Pseudomonas putida obg, GTPase Obg [Q88Q08]

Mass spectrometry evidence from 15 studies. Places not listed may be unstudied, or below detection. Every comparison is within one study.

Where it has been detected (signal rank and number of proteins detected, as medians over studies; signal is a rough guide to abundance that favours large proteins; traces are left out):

- cultured cells	#610 of 2000 (15 studies, middle half 440 to 740)

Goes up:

- p-coumarate added to D-alanine and L-malate vs D-alanine and L-malate alone, in engineered Pseudomonas putida KT2440 strain grown in M9 minimal medium: 1.7-fold (n=3)

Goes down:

- acetate vs glucose as carbon source, in Pseudomonas putida KT2440 wild-type strain cultures: 1.7-fold (n=3)
- CRISPRi of PP_0812, PP_0815 vs control strain, in Pseudomonas putida KT2440 isoprenol-producing CRISPRi strains: 1.8-fold (n=3)
- CRISPRi PP_0368+PP_0751+PP_4189 vs control strain, in Pseudomonas putida KT2440 CRISPRi strains engineered for isoprenol production: 1.5-fold (n=3)
- CRISPRi PP_0751+PP_4192 vs control strain, in Pseudomonas putida KT2440 CRISPRi strains engineered for isoprenol production: 1.6-fold (n=3)
- CRISPRi PP_0812+PP_0815+PP_4189 vs control strain, in Pseudomonas putida KT2440 CRISPRi strains engineered for isoprenol production: 1.6-fold (n=3)
- CRISPRi PP_0813+PP_0814+PP_0815 vs control strain, in Pseudomonas putida KT2440 CRISPRi strains engineered for isoprenol production: 1.6-fold (n=3)
- 30 mM NaF vs no NaF in PP_3125 deletion, in Pseudomonas putida KT2440 cells in early exponential growth: 1.9-fold (n=3)
- 0.2 mM NaF vs no NaF in crcB deletion, in Pseudomonas putida KT2440 cells in early exponential growth: 1.5-fold (n=3)

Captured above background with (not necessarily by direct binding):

- PQQ2 probe vs native PQQ, in Pseudomonas putida KT2440 cells labeled in situ and enriched on streptavidin: 2.2-fold (n=4)